Title: Keap1 knockdown versus wild-type mouse intestinal organoids: mitochondria-enriched fraction

Keap1 targets the transcription factor Nrf2 for degradation, so mice carrying a hypomorphic Keap1 allele have constitutively raised Nrf2 activity. Early-passage intestinal organoids were grown from crypts of these Keap1-knockdown mice and of wild-type C57BL/6 mice. Mitochondria-enriched fractions were prepared and compared by label-free proteomics.

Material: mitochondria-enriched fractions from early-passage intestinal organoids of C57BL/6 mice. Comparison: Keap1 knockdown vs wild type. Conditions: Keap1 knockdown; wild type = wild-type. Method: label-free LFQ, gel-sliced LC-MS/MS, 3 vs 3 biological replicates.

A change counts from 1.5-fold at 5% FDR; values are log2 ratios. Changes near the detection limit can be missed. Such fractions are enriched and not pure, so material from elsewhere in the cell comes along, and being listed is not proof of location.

Of 2582 proteins tested, 19 were higher and 15 lower in “Keap1 knockdown” than in “wild type”.

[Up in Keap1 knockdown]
- Olfm4 – Olfactomedin-4: +5.5, 3/3 agree
- Ptgr1 – Prostaglandin reductase 1: +3.5, 3/3 agree
- Akr1b8 – Aldose reductase-related protein 2: +2.7, 3/3 agree
- Ugt1a6 – UDP-glucuronosyltransferase 1A6: +2.2, 3/3 agree
- Clca3b – Chloride channel accessory 3B: +2.2, 3/3 agree
- Gclm – Glutamate--cysteine ligase regulatory subunit: +2.2, 3/3 agree
- Gstm1 – Glutathione S-transferase Mu 1: +1.9, 3/3 agree
- Acsf2 – Medium-chain acyl-CoA ligase ACSF2, mitochondrial: +1.7, 3/3 agree
- Rtn4 – Reticulon-4: +1.7, 3/3 agree
- Slc1a4 – Neutral amino acid transporter A: +1.7, 3/3 agree
- Gsr – Glutathione reductase, mitochondrial: +1.6, 3/3 agree
- Prdx6 – Peroxiredoxin-6: +1.5, 3/3 agree
- G6pdx – Glucose-6-phosphate 1-dehydrogenase X: +1.4, 3/3 agree
- Entpd5 – Ectonucleoside triphosphate diphosphohydrolase 5: +1.4, 3/3 agree
- Hk1 – Hexokinase-1: +1.3, 3/3 agree
- Htatip2 – Oxidoreductase HTATIP2: +1.3, 3/3 agree
- Gpx2 – Glutathione peroxidase: +1.3, 3/3 agree
- Pgd – 6-phosphogluconate dehydrogenase, decarboxylating: +1.1, 3/3 agree
- Lgals3bp – Galectin-3-binding protein: +1.1, 3/3 agree

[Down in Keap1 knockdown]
- Lct – Lactase: -4.8, 2/2 agree
- Reg1 – Lithostathine-1: -2.5, 3/3 agree
- Cyp2d22 – Cytochrome P450 CYP2D22: -2.2, 3/3 agree
- Rdh7 – Retinol dehydrogenase 7: -1.8, 3/3 agree
- Fbp1 – Fructose-1,6-bisphosphatase 1: -1.7, 3/3 agree
- Akr1c14 – 3-alpha-hydroxysteroid dehydrogenase type 1: -1.6, 3/3 agree
- Scin – Scinderin: -1.6, 3/3 agree
- Cyp2b10 – Cytochrome P450 2B10: -1.6, 3/3 agree
- Retsat – All-trans-retinol 13,14-reductase: -1.6, 3/3 agree
- Exoc3l4 – Exocyst complex component 3-like protein 4: -1.5, 3/3 agree
- Slc2a2 – Solute carrier family 2, facilitated glucose transporter member 2: -1.4, 3/3 agree
- Cyp2d26 – Cytochrome P450 2D26: -1.3, 3/3 agree
- Pklr – Pyruvate kinase PKLR: -1.3, 3/3 agree
- Fabp1 – Fatty acid-binding protein, liver: -1.1, 3/3 agree

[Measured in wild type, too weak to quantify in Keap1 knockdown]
- Keap1 – Kelch-like ECH-associated protein 1: 3/3 replicates

The proteins that rise are mostly Nrf2 targets in glutathione metabolism and NADPH supply (Gclm, glutathione reductase, Gpx2, G6pdx, Pgd) and in detoxification (Akr1b8, Ptgr1, Ugt1a6). Keap1 was not detected in the knockdown organoids. The stem-cell marker Olfm4 rises while enterocyte markers such as lactase, Fabp1, Slc2a2 and the gluconeogenic enzyme Fbp1 fall, so part of the difference reflects a shift towards less differentiated cells in these cultures.